## Bzw2 eIF5-mimic protein 1, Mus musculus (entries 1 to 176 of 353)

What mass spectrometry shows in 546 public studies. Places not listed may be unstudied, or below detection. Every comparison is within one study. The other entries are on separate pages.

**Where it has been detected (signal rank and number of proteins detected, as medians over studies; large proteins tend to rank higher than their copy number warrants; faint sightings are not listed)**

MH22a cells	#240 of 6300 (1 study)
NSC-34 cells	#260 of 6300 (1 study)
spinal cord neural stem cells	#340 of 5400 (1 study)
N9 microglia	#370 of 6300 (1 study)
round spermatids	#370 of 5200 (1 study)
bone marrow-derived dendritic cells	#300 of 3200 (1 study)
LLC cells	#400 of 5500 (1 study)
pancreatic epithelial cells	#430 of 5400 (1 study)
diaphragm	#500 of 6100 (1 study)
B16-F10 cells	#560 of 7400 (1 study)
T cells	#520 of 6100 (3 studies, 440 to 880)
embryonic cerebral cortex	#540 of 6200 (2 studies, 490 to 600)
neocortex	#500 of 5100 (1 study)
blood progenitor cells	#640 of 8300 (1 study)
BMA3.1A7 cells	#540 of 5500 (1 study)
embryo	#550 of 5700 (1 study)
pancreatic cancer organoids	#570 of 5100 (1 study)
head	#610 of 5800 (1 study)
lymph node T cells	#680 of 7000 (1 study)
B16 cells	#620 of 5600 (1 study)
primary neurons	#860 of 9200 (1 study)
cortical neurons (Mus musculus with West Nile virus)	#630 of 4800 (1 study)
tibialis anterior muscle	#450 of 2400 (2 studies, 340 to 570)
neural progenitor cells	#680 of 4600 (2 studies, 610 to 740)
somites	#880 of 7500 (1 study)
T-cell blasts	#660 of 4100 (1 study)
C2C12 cells	#810 of 6100 (2 studies)
neuroblastoma tumor	#950 of 8200 (2 studies, 460 to 1400)
hematopoietic progenitor cells	#850 of 6600 (1 study)
Hoxb8 progenitor cells	#730 of 4800 (1 study)
BV-2 cells	#840 of 6100 (4 studies, 790 to 1000)
pluripotent stem cells	#910 of 7000 (1 study)
pre-B cells	#610 of 3100 (1 study)
quadriceps muscle	#610 of 3100 (3 studies, 610 to 1100)
anterior presomitic mesoderm	#950 of 7500 (1 study)
thymus	#980 of 7800 (3 studies, 750 to 1400)
left atrium	#810 of 5300 (2 studies, 640 to 980)
ML-1 cells	#930 of 7000 (1 study)
tail tendon	#540 of 2300 (1 study)
paw skin	#930 of 6900 (2 studies, 390 to 1500)
CD8+ T cells	#900 of 6500 (15 studies, middle half 710 to 1400)
immortalized bone marrow-derived macrophages	#800 of 5100 (3 studies, 620 to 1400)
cortical neurons	#800 of 4900 (9 studies, middle half 540 to 1000)
right atrium	#840 of 5500 (2 studies, 630 to 1100)
immortalized macrophages	#680 of 3400 (2 studies, 480 to 880)
LM3 cells	#880 of 5800 (1 study)
CGR8 cells	#910 of 6000 (1 study)
cultured hippocampal neurons	#780 of 4400 (1 study)
tenocytes	#930 of 6200 (1 study)
soleus muscle	#770 of 4200 (7 studies, 740 to 1400)
heart left ventricle	#780 of 4200 (5 studies, 430 to 1200)
gastruloids	#860 of 5000 (1 study)
embryonic stem cells	#860 of 4900 (26 studies, middle half 680 to 1200)
spinal cord stem cell cultures	#860 of 4900 (1 study)
cortical astrocytes	#990 of 6500 (1 study)
posterior presomitic mesoderm	#1100 of 7400 (1 study)
embryo head	#1100 of 7400 (1 study)
cardiac outflow tract	#1000 of 6200 (1 study)
Neuro-2a cells	#940 of 5200 (4 studies, 410 to 1400)
RAW264.7 cells	#930 of 5100 (4 studies, 890 to 1100)
muscle stem cells	#1100 of 6900 (1 study)
RAW264.7 cells (Mus musculus with Streptococcus suis)	#720 of 2800 (1 study)
NCU10K cells	#820 of 3600 (1 study)
muscle-tendon junction	#810 of 3400 (1 study)
skin fibroblasts	#1000 of 5400 (1 study)
retinal progenitor cells	#990 of 4700 (1 study)
Ba/F3 cells	#1000 of 4900 (3 studies, 800 to 1200)
right ventricle	#1000 of 4800 (4 studies, 600 to 1400)
CD4+ T cells	#1200 of 6100 (9 studies, middle half 770 to 1500)
naive CD8+ T cells	#1000 of 4700 (2 studies, 800 to 1300)
IMG microglial cells	#1300 of 7700 (2 studies, 1200 to 1400)
E0771 cells	#1200 of 6000 (1 study)
NIH-3T3 cells	#1000 of 4600 (8 studies, middle half 840 to 1200)
activated splenocytes	#1100 of 5000 (1 study)
intestinal organoids	#1100 of 5300 (2 studies, 900 to 1400)
naive CD4+ T cells	#930 of 3500 (4 studies, 360 to 1100)
gastrocnemius muscle	#930 of 3400 (5 studies, 280 to 1100)
neural retina	#1300 of 6200 (2 studies, 1100 to 1400)
J774A.1 cells	#1200 of 5900 (1 study)
leukemia stem cells	#1300 of 6100 (2 studies, 1200 to 1300)
bEnd.3 cells	#1200 of 5300 (2 studies, 1100 to 1300)
rectus femoris muscle	#850 of 2700 (1 study)
heart	#1000 of 3700 (31 studies, middle half 800 to 1300)
cortical cultures (Mus musculus with Human alphaherpesvirus 1)	#1100 of 4100 (1 study)
cortical cultures	#860 of 2700 (2 studies, 600 to 1100)
heart infarct border zone	#900 of 2900 (1 study)
left ventricle	#1200 of 4700 (6 studies, 650 to 1500)
lung adenocarcinoma cells	#1300 of 5500 (1 study)
cytotoxic T cells	#1400 of 6700 (4 studies, 970 to 2200)
retina	#1100 of 4500 (10 studies, middle half 980 to 1400)
spleen T cells	#990 of 3300 (1 study)
pancreas	#1400 of 7000 (3 studies, 950 to 1900)
MPC3 cells	#870 of 2500 (1 study)
extensor digitorum longus muscle	#1000 of 3400 (2 studies, 810 to 1200)
Pfa1 cells	#1100 of 4100 (1 study)
neural stem cells	#1100 of 4000 (3 studies, 660 to 2000)
MutuDC cells	#1400 of 6400 (1 study)
skeletal muscle	#1100 of 3600 (13 studies, middle half 960 to 1300)
Pfa1 embryonic fibroblasts	#800 of 1900 (1 study)
Th17 cells	#1200 of 4600 (2 studies, 1100 to 1400)
pancreatic cancer cells	#1600 of 7100 (1 study)
marginal zone B cells	#1300 of 4900 (1 study)
splenic marginal zone B cells	#1300 of 4900 (1 study)
KPK cells	#1200 of 3700 (1 study)
ovary	#1500 of 5900 (1 study)
iKras PDAC cells	#1400 of 5100 (1 study)
bone marrow pro/pre-B cells	#1300 of 4200 (1 study)
fetal liver HSPCs	#1200 of 3800 (1 study)
embryonic fibroblasts	#1400 of 5300 (24 studies, middle half 980 to 2000)
fibroblasts	#1600 of 6400 (2 studies, 1100 to 2000)
bone marrow	#1700 of 7600 (2 studies, 1500 to 2000)
cardiomyocytes	#830 of 1800 (3 studies, 600 to 920)
testis	#1800 of 8400 (3 studies, 1700 to 2300)
natural killer cells	#1300 of 4600 (2 studies, 1100 to 1600)
Th2 cells	#1700 of 7200 (2 studies, 1400 to 2000)
preCFU-E bone marrow progenitors	#1300 of 4400 (1 study)
B cells	#1600 of 6800 (2 studies, 1100 to 2200)
spleen	#1600 of 6300 (12 studies, middle half 1400 to 2000)
colon (Mus musculus with Citrobacter rodentium)	#1400 of 4700 (1 study)
primary myoblasts	#1400 of 5000 (2 studies, 710 to 2100)
CLU177 cells	#1300 of 4100 (1 study)
stomach	#1800 of 7700 (3 studies, 1600 to 2800)
muscle	#1200 of 3500 (2 studies, 610 to 1800)
cancer-associated fibroblasts	#1500 of 5500 (1 study)
muscle satellite cells	#1100 of 2700 (1 study)
preMegE bone marrow progenitors	#1300 of 4200 (1 study)
Hoxb8-FL cells	#1100 of 2600 (1 study)
cortex	#1700 of 6700 (1 study)
spleen B cells	#1600 of 5900 (2 studies, 1300 to 2000)
spinal cord macrophages	#1900 of 8400 (1 study)
reprogrammed hepatocytes	#1300 of 3800 (1 study)
activated B cells	#1900 of 7800 (2 studies, 830 to 2900)
sciatic nerve	#1700 of 6400 (5 studies, 1300 to 3300)
peritoneal macrophages	#1800 of 6800 (1 study)
nucleus pulposus	#1400 of 4300 (1 study)
cortical projection neurons	#830 of 1400 (1 study)
lung fibroblasts	#1900 of 7100 (1 study)
podocytes	#1600 of 5500 (2 studies, 1400 to 1900)
bone marrow neutrophils	#1400 of 4100 (2 studies, 1100 to 1800)
peripheral nerve	#1200 of 2900 (1 study)
hippocampal neurons	#1900 of 7300 (2 studies, 1800 to 2000)
mammary tumor cells	#1200 of 2800 (2 studies)
inhibitory forebrain neurons	#1400 of 3800 (1 study)
lung tumor-derived cells	#980 of 1800 (1 study)
alveolar macrophages	#1500 of 4000 (1 study)
activated T cells	#1100 of 2300 (1 study)
flexor digitorum brevis muscle	#960 of 1700 (1 study)
Paneth cells	#1600 of 4600 (1 study)
Hepa 1-6 cells	#1800 of 6100 (2 studies, 1600 to 2100)
peritoneal exudate cells	#1600 of 4700 (1 study)
thoracic aorta	#2100 of 7900 (1 study)
gastric epithelial cells	#1600 of 4400 (1 study)
activated CD4+ T cells	#1600 of 4600 (2 studies, 1500 to 1800)
small intestine epithelium	#1600 of 4200 (2 studies, 1200 to 1900)
colon	#1600 of 4400 (8 studies, middle half 1200 to 2100)
glomerulus	#1800 of 5100 (2 studies, 1600 to 1900)
large intestine	#2100 of 7300 (1 study)
back skin	#1500 of 3600 (1 study)
dorsal root ganglion	#2400 of 8800 (2 studies, 1900 to 2800)
AML12 cells	#1600 of 3900 (2 studies, 1100 to 2000)
lung neutrophils	#1700 of 4200 (1 study)
AML cells	#1900 of 5600 (1 study)
blastocyst	#1700 of 4300 (4 studies, 1100 to 2300)
jejunum	#1900 of 5400 (3 studies, 830 to 2500)
granulosa cells	#1500 of 3200 (1 study)
Paneth cells (Mus musculus with Salmonella enterica)	#1800 of 4600 (1 study)
CT26 cells	#1200 of 2100 (1 study)
submandibular gland	#1600 of 3900 (1 study)
small intestine	#2100 of 6000 (2 studies, 1300 to 2800)
midbrain	#1900 of 5100 (1 study)
splenic red pulp macrophages	#2100 of 6400 (1 study)
peritoneal mast cells	#1800 of 4700 (1 study)
lymph node fibroblastic reticular cells	#1400 of 2800 (1 study)
glomerular endothelial cells	#1700 of 4000 (1 study)
3T3-L1 adipocytes	#1500 of 3000 (1 study)
KP-1 cells	#1600 of 3600 (1 study)